== Thioredoxin domain-containing protein 6 (NME9), Homo sapiens ==

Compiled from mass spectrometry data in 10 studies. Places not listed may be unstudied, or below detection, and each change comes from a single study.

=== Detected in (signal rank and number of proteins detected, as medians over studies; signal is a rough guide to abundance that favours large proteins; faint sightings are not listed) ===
honeycomb cyst airway	rank 380 of 3500 (1 study)
iPSC-derived neural stem cells (Homo sapiens with Dengue virus)	rank 540 of 1500 (1 study)
saliva	rank 460 of 1000 (1 study)
iPSC-derived neural stem cells	rank 560 of 1500 (1 study)
iPSC-derived neural stem cells (Homo sapiens with Zika virus)	rank 640 of 1500 (1 study)
bronchoalveolar lavage fluid	rank 1200 of 4600 (1 study)
sputum	rank 910 of 2600 (1 study)
nasal epithelium ALI culture	rank 1300 of 4300 (1 study)
nasal epithelium ALI culture (Homo sapiens with Severe acute respiratory syndrome coronavirus 2)	rank 1300 of 4300 (1 study)
testis	rank 960 of 2000 (1 study)
air-liquid interface bronchial epithelial cultures (Homo sapiens with Rhinovirus C)	rank 1100 of 1900 (1 study)
small airway	rank 1600 of 2600 (1 study)
ovarian tumor	rank 4000 of 8900 (1 study)

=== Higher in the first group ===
Sertoli cell only syndrome vs obstructive azoospermia with normal spermatogenesis — formalin-fixed paraffin-embedded testis biopsies from men with azoospermia — 1.5x (n=9)

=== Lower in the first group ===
STIL vs FOXJ1-negative epithelium — laser-microdissected epithelial cells from human fallopian tube lesions and high-grade serous carcinoma — 3.4x (n=8)
p53 signature vs FOXJ1-negative epithelium — laser-microdissected epithelial cells from human fallopian tube lesions and high-grade serous carcinoma — 3.7x (n=5)
invasive carcinoma vs FOXJ1-negative epithelium — laser-microdissected epithelial cells from human fallopian tube lesions and high-grade serous carcinoma — quantified only in FOXJ1 negative (n=6)

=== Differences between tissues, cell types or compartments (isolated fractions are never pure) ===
FOXJ1-positive vs FOXJ1-negative epithelium — laser-microdissected epithelial cells from human fallopian tube lesions and high-grade serous carcinoma — 2.9x higher (n=25)